**TG 16:0_22:6_22:6**

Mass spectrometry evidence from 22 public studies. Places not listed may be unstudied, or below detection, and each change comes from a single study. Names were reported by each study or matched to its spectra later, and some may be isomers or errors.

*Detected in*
- liver (Mus musculus) | 4 studies
- brain (Mus musculus) | 2 studies
- blood plasma (Mus musculus) | 2 studies
- basal ganglia (Mus musculus) | 2 studies
- cerebellum (Mus musculus) | 2 studies
- cerebral cortex (Mus musculus) | 2 studies
- hippocampus (Mus musculus) | 2 studies
- hypothalamus (Mus musculus) | 2 studies
- medulla (Mus musculus) | 2 studies
- midbrain (Mus musculus) | 2 studies
- olfactory bulb (Mus musculus) | 2 studies
- pons (Mus musculus) | 2 studies
- thalamus (Mus musculus) | 2 studies
- heart (Mus musculus) | 2 studies
- skeletal muscle (Danio rerio) | 1 study
- dorsolateral prefrontal cortex (Homo sapiens) | 1 study
- white adipose tissue (Homo sapiens) | 1 study
- juvenile whole animal (Metacarcinus magister) | 1 study
- adrenal gland (Mus musculus) | 1 study
- eye (Mus musculus) | 1 study
- kidney (Mus musculus) | 1 study
- small intestine (Mus musculus) | 1 study
- testis (Mus musculus) | 1 study
- blood serum (Mus musculus) | 1 study
- retina (Mus musculus) | 1 study
- ear skin (Mus musculus) | 1 study
- lung airways (Mus musculus) | 1 study
- adipose tissue (Mus musculus) | 1 study
- liver tumor (Mus musculus) | 1 study
- blood plasma (Rattus norvegicus) | 1 study

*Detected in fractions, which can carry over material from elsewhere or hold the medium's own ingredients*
- heart, mitochondria (Mus musculus) | 1 study
- skeletal muscle, mitochondria (Mus musculus) | 1 study

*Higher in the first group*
- LPS (5 h) vs vehicle [liver of pregnant mice at gestational day 17]: 2.4x (n=7)
- ethanol binge (5 g/kg, 9 h) vs saline, fat-1 mice on a high-fat diet [liver of female fat-1 transgenic mice fed a high-fat diet]: 1.8x (n=7)

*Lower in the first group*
- high-fat diet for 10 weeks vs chow diet, both in adult mice [blood plasma of male C57BL/6 mice]: 2.8x (n=10)
- after meal vs before meal, high-fat diet [blood plasma of rats fed a high-fat diet]: 3.3x (n=10)
- high-fat diet vs low-fat control diet, after meal [blood plasma of rats fed a high-fat diet vs blood plasma of rats fed a low-fat control diet]: 2.1x (n=10)
- deoxycholic acid in drinking water vs plain water, both on chow diet [serum of adult male C57BL/6 mice]: 6.6x (n=11)
- Spade vs wild type at 10 weeks [ear skin of mice at 10 weeks of age]: 2.1x (n=3)